== Equus caballus PIGR – Polymeric immunoglobulin receptor ==

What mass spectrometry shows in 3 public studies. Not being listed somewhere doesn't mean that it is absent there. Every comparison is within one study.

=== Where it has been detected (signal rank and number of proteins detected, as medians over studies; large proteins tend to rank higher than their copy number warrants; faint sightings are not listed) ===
- seminal plasma: #9 of 550 (1 study)
- uterine fluid: #180 of 360 (1 study)

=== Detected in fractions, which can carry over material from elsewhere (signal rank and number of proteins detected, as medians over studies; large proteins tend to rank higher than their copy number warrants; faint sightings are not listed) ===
- blood plasma, depleted of abundant proteins: #230 of 930 (1 study)